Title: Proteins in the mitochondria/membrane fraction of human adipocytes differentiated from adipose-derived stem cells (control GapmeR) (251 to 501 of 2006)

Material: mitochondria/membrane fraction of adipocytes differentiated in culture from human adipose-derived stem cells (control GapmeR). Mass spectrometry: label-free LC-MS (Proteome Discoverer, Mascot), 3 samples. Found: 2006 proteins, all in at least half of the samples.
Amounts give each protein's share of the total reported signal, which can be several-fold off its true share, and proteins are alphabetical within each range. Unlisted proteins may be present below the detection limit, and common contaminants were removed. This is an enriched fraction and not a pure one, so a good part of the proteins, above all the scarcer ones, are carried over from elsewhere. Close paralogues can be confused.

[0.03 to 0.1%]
gene,protein name
ABCD3,ATP-binding cassette sub-family D member 3
ACAD11,Acyl-CoA dehydrogenase family member 11
ACADS,"Short-chain specific acyl-CoA dehydrogenase, mitochondrial"
ACOX1,Peroxisomal acyl-coenzyme A oxidase 1
ACTBL2,Beta-actin-like protein 2
ACTN1,Alpha-actinin-1
ADH1B,All-trans-retinol dehydrogenase [NAD(+)] ADH1B
AFG3L2,Mitochondrial inner membrane m-AAA protease component AFG3L2
AKR1C1,Aldo-keto reductase family 1 member C1
ALDH6A1,"Methylmalonate-semialdehyde/malonate-semialdehyde dehydrogenase [acylating], mitochondrial"
ALDH9A1,4-trimethylaminobutyraldehyde dehydrogenase
ANXA6,Annexin A6
ARF4,ADP-ribosylation factor 4
ATP13A1,Endoplasmic reticulum transmembrane helix translocase
ATP5PB,"ATP synthase peripheral stalk subunit b, mitochondrial"
BASP1,Brain acid soluble protein 1
BSG,Basigin
CALU,Calumenin
CAND1,Cullin-associated NEDD8-dissociated protein 1
CAVIN3,Caveolae-associated protein 3
CD63,CD63 antigen
CHERP,Calcium homeostasis endoplasmic reticulum protein
COL12A1,Collagen alpha-1(XII) chain
COL15A1,Collagen alpha-1(XV) chain
COL5A2,Collagen alpha-2(V) chain
COL5A3,Collagen alpha-3(V) chain
COPA,Coatomer subunit alpha
CTSB,Cathepsin B
CYB5A,Cytochrome b5
CYB5R1,NADH-cytochrome b5 reductase 1
DDOST,Dolichyl-diphosphooligosaccharide--protein glycosyltransferase 48 kDa subunit
DPP4,Dipeptidyl peptidase 4
EEF2,Elongation factor 2
EHBP1,EH domain-binding protein 1
EIF4A1,Eukaryotic initiation factor 4A-I
EIF4G1,Eukaryotic translation initiation factor 4 gamma 1
ELOVL1,Very long chain fatty acid elongase 1
EMC1,ER membrane protein complex subunit 1
ENO1,Alpha-enolase
EPRS1,Bifunctional glutamate/proline--tRNA ligase
ERAP1,Endoplasmic reticulum aminopeptidase 1
FADS1,Acyl-CoA (8-3)-desaturase
FH,"Fumarate hydratase, mitochondrial"
FUS,RNA-binding protein FUS
GNAI2,Guanine nucleotide-binding protein G(i) subunit alpha-2
GNB1,Guanine nucleotide-binding protein G(I)/G(S)/G(T) subunit beta-1
GNS,N-acetylglucosamine-6-sulfatase
GPAM,"Glycerol-3-phosphate acyltransferase 1, mitochondrial"
H1-3,Histone H1.3
H2AZ2,Histone H2A.V
HLA-A,"HLA class I histocompatibility antigen, A alpha chain"
HMOX1,Heme oxygenase 1
HNRNPU,Heterogeneous nuclear ribonucleoprotein U
HSD17B10,3-hydroxyacyl-CoA dehydrogenase type-2
IDH2,"Isocitrate dehydrogenase [NADP], mitochondrial"
IDH3A,"Isocitrate dehydrogenase [NAD] subunit alpha, mitochondrial"
ILVBL,2-hydroxyacyl-CoA lyase 2
IPO5,Importin-5
JUP,Junction plakoglobin
LAMA4,Laminin subunit alpha-4
LAMB1,Laminin subunit beta-1
LAMB2,Laminin subunit beta-2
LAMC1,Laminin subunit gamma-1
LMAN1,Protein ERGIC-53
LPL,Lipoprotein lipase
MAVS,Mitochondrial antiviral-signaling protein
MMP14,Matrix metalloproteinase-14
MMUT,"Methylmalonyl-CoA mutase, mitochondrial"
MOGS,Mannosyl-oligosaccharide glucosidase
MT-CO2,Cytochrome c oxidase subunit 2
MVP,Major vault protein
MYH9,Myosin-9
MYO1C,Unconventional myosin-Ic
NCL,Nucleolin
NDUFS2,"NADH dehydrogenase [ubiquinone] iron-sulfur protein 2, mitochondrial"
NDUFV1,"NADH dehydrogenase [ubiquinone] flavoprotein 1, mitochondrial"
NSF,Vesicle-fusing ATPase
OPA1,"Dynamin-like GTPase OPA1, mitochondrial"
P3H1,Prolyl 3-hydroxylase 1
P4HA1,Prolyl 4-hydroxylase subunit alpha-1
PABPC1,Polyadenylate-binding protein 1
PBXIP1,Pre-B-cell leukemia transcription factor-interacting protein 1
PDCD6IP,Programmed cell death 6-interacting protein
PDE3B,"cGMP-inhibited 3',5'-cyclic phosphodiesterase 3B"
PECR,Peroxisomal trans-2-enoyl-CoA reductase
PGD,"6-phosphogluconate dehydrogenase, decarboxylating"
PGRMC2,Membrane-associated progesterone receptor component 2
PHLDB1,Pleckstrin homology-like domain family B member 1
PLIN3,Perilipin-3
PLOD3,Multifunctional procollagen lysine hydroxylase and glycosyltransferase LH3
PRDX4,Peroxiredoxin-4
PSAP,Prosaposin
PTDSS1,Phosphatidylserine synthase 1
RAB10,Ras-related protein Rab-10
RPL13A,Large ribosomal subunit protein uL13
RPL15,Large ribosomal subunit protein eL15
RPL18,Large ribosomal subunit protein eL18
RPL3,Large ribosomal subunit protein uL3
RPL34,Large ribosomal subunit protein eL34
RPL5,Large ribosomal subunit protein uL18
RPS3,Small ribosomal subunit protein uS3
RPS8,Small ribosomal subunit protein eS8
RTN3,Reticulon-3
SEC22B,Vesicle-trafficking protein SEC22b
SEC62,Translocation protein SEC62
SFPQ,"Splicing factor, proline- and glutamine-rich"
SHMT2,"Serine hydroxymethyltransferase, mitochondrial"
SLC1A5,Neutral amino acid transporter B(0)
SLC25A11,Mitochondrial 2-oxoglutarate/malate carrier protein
SLC25A13,"Electrogenic aspartate/glutamate antiporter SLC25A13, mitochondrial"
SLC25A24,Mitochondrial adenyl nucleotide antiporter SLC25A24
SLC27A1,Long-chain fatty acid transport protein 1
SRPRB,Signal recognition particle receptor subunit beta
SSR1,Translocon-associated protein subunit alpha
STT3B,Dolichyl-diphosphooligosaccharide--protein glycosyltransferase subunit STT3B
SUCLA2,"Succinate--CoA ligase [ADP-forming] subunit beta, mitochondrial"
SUCLG1,"Succinate--CoA ligase [ADP/GDP-forming] subunit alpha, mitochondrial"
SUCLG2,"Succinate--CoA ligase [GDP-forming] subunit beta, mitochondrial"
SURF4,Surfeit locus protein 4
SYNCRIP,Heterogeneous nuclear ribonucleoprotein Q
TAPT1,Transmembrane anterior posterior transformation protein 1 homolog
TFRC,Transferrin receptor protein 1
TKT,Transketolase
TM7SF2,Delta(14)-sterol reductase TM7SF2
TMEM135,Transmembrane protein 135
TMX2,Thioredoxin-related transmembrane protein 2
TOMM70,Mitochondrial import receptor subunit TOM70
TRIP11,Thyroid receptor-interacting protein 11
TXNDC5,Thioredoxin domain-containing protein 5
VCP,Transitional endoplasmic reticulum ATPase
VDAC3,Non-selective voltage-gated ion channel VDAC3
WFS1,Wolframin

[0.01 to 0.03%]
gene,protein name
ABCB8,Mitochondrial potassium channel ATP-binding subunit
ABCD2,ATP-binding cassette sub-family D member 2
AGPAT2,1-acyl-sn-glycerol-3-phosphate acyltransferase beta
AHNAK2,Protein AHNAK2
ALDH18A1,Delta-1-pyrroline-5-carboxylate synthase
ALDH7A1,Alpha-aminoadipic semialdehyde dehydrogenase
ANO10,Anoctamin-10
APOOL,MICOS complex subunit MIC27
ASAH1,Acid ceramidase
ATP6V0A1,V-type proton ATPase 116 kDa subunit a 1
CAP1,Adenylyl cyclase-associated protein 1
CAVIN2,Caveolae-associated protein 2
CCPG1,Cell cycle progression protein 1
CHCHD3,MICOS complex subunit MIC19
COPB1,Coatomer subunit beta
COPB2,Coatomer subunit beta'
CORO1C,Coronin-1C
CPD,Carboxypeptidase D
CRTAP,Cartilage-associated protein
CSDE1,Cold shock domain-containing protein E1
DAD1,Dolichyl-diphosphooligosaccharide--protein glycosyltransferase subunit DAD1
DDX3X,ATP-dependent RNA helicase DDX3X
DHX9,ATP-dependent RNA helicase A
DOCK11,Dedicator of cytokinesis protein 11
ECHDC1,Ethylmalonyl-CoA decarboxylase
EHHADH,Peroxisomal bifunctional enzyme
EIF3A,Eukaryotic translation initiation factor 3 subunit A
ELOVL5,Very long chain fatty acid elongase 5
ESYT2,Extended synaptotagmin-2
FADS2,Acyl-CoA 6-desaturase
FERMT2,Fermitin family homolog 2
FLNC,Filamin-C
FXR1,RNA-binding protein FXR1
GCN1,Stalled ribosome sensor GCN1
GNAS,Guanine nucleotide-binding protein G(s) subunit alpha isoforms XLas
GOT2,"Aspartate aminotransferase, mitochondrial"
GSTK1,Glutathione S-transferase kappa 1
GYS1,"Glycogen [starch] synthase, muscle"
HACD3,Very-long-chain (3R)-3-hydroxyacyl-CoA dehydratase 3
HIBCH,"3-hydroxyisobutyryl-CoA hydrolase, mitochondrial"
HM13,Signal peptide peptidase
HMGCR,3-hydroxy-3-methylglutaryl-coenzyme A reductase
HNRNPD,Heterogeneous nuclear ribonucleoprotein D0
IKBIP,Inhibitor of nuclear factor kappa-B kinase-interacting protein
ITGAV,Integrin alpha-V
ITPR2,"Inositol 1,4,5-trisphosphate-gated calcium channel ITPR2"
ITSN1,Intersectin-1
KPNB1,Importin subunit beta-1
LAMP2,Lysosome-associated membrane glycoprotein 2
LBR,Delta(14)-sterol reductase LBR
LGALS3BP,Galectin-3-binding protein
LMAN2,Vesicular integral-membrane protein VIP36
LMF2,Lipase maturation factor 2
MAP1A,Microtubule-associated protein 1A
MATR3,Matrin-3
MBOAT7,Membrane-bound acylglycerophosphatidylinositol O-acyltransferase MBOAT7
MLEC,Malectin
MLYCD,"Malonyl-CoA decarboxylase, mitochondrial"
MPC2,Mitochondrial pyruvate carrier 2
MSMO1,Methylsterol monooxygenase 1
MT-ATP6,ATP synthase F(0) complex subunit a
MYDGF,Myeloid-derived growth factor
NCLN,BOS complex subunit NCLN
NDUFA9,"NADH dehydrogenase [ubiquinone] 1 alpha subcomplex subunit 9, mitochondrial"
NPC1,NPC intracellular cholesterol transporter 1
NRP1,Neuropilin-1
OSBPL8,Oxysterol-binding protein-related protein 8
PCBP1,Poly(rC)-binding protein 1
PCK1,"Phosphoenolpyruvate carboxykinase, cytosolic [GTP]"
PDHX,"Pyruvate dehydrogenase protein X component, mitochondrial"
PEX14,Peroxisomal membrane protein PEX14
PICALM,Phosphatidylinositol-binding clathrin assembly protein
PLBD2,Putative phospholipase B-like 2
PLOD1,"Procollagen-lysine,2-oxoglutarate 5-dioxygenase 1"
PPP2R1A,Serine/threonine-protein phosphatase 2A 65 kDa regulatory subunit A alpha isoform
PREB,Guanine nucleotide-exchange factor SEC12
PSMB4,Proteasome subunit beta type-4
RAB11B,Ras-related protein Rab-11B
RAN,GTP-binding nuclear protein Ran
RAP1B,Ras-related protein Rap-1b
RPL13,Large ribosomal subunit protein eL13
RPL14,Large ribosomal subunit protein eL14
RPLP0,Large ribosomal subunit protein uL10
RPS25,Small ribosomal subunit protein eS25
RPS3A,Small ribosomal subunit protein eS1
RPS4X,"Small ribosomal subunit protein eS4, X isoform"
SACM1L,Phosphatidylinositol-3-phosphatase SAC1
SAFB,Scaffold attachment factor B1
SCRIB,Protein scribble homolog
SEC63,Translocation protein SEC63 homolog
SFXN3,Sideroflexin-3
SLC16A1,Monocarboxylate transporter 1
SLC25A22,Mitochondrial glutamate carrier 1
SLC25A4,ADP/ATP translocase 1
SOD2,"Superoxide dismutase [Mn], mitochondrial"
SQOR,"Sulfide:quinone oxidoreductase, mitochondrial"
STAU1,Double-stranded RNA-binding protein Staufen homolog 1
STIM1,Stromal interaction molecule 1
STX12,Syntaxin-12
STX7,Syntaxin-7
SYNM,Synemin
TBC1D10B,TBC1 domain family member 10B
TM9SF2,Transmembrane 9 superfamily member 2
TMED9,Transmembrane emp24 domain-containing protein 9
TMEM120A,Transmembrane protein 120A
TMEM33,Transmembrane protein 33
TNKS1BP1,182 kDa tankyrase-1-binding protein
TRAP1,"Heat shock protein 75 kDa, mitochondrial"
TSPAN3,Tetraspanin-3
UFL1,E3 UFM1-protein ligase 1
UQCRFS1,"Cytochrome b-c1 complex subunit Rieske, mitochondrial"
USO1,General vesicular transport factor p115
VAPA,Vesicle-associated membrane protein-associated protein A
VAPB,Vesicle-associated membrane protein-associated protein B/C
VPS16,Vacuolar protein sorting-associated protein 16 homolog
VWA8,von Willebrand factor A domain-containing protein 8
YBX1,Y-box-binding protein 1
YWHAZ,14-3-3 protein zeta/delta
ZMPSTE24,CAAX prenyl protease 1 homolog